Type A flavoprotein (MMP1134), Methanococcus maripaludis

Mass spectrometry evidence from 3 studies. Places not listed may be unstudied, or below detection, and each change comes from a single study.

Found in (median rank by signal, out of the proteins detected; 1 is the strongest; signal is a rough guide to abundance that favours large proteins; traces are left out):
* cultured cells | no. 71 of 730 (3 studies, 60 to 830)
* cultured cells (Methanococcus maripaludis with Desulfovibrio vulgaris) | no. 1800 of 3000 (1 study)

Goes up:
* syntrophic coculture of Methanococcus maripaludis and Desulfovibrio vulgaris; HR2 coculture sample 300 vs ancestral coculture: 1.5x (n=5)
* syntrophic coculture of Methanococcus maripaludis and Desulfovibrio vulgaris; HR2 coculture sample 1000 vs ancestral coculture: 2.7x (n=5)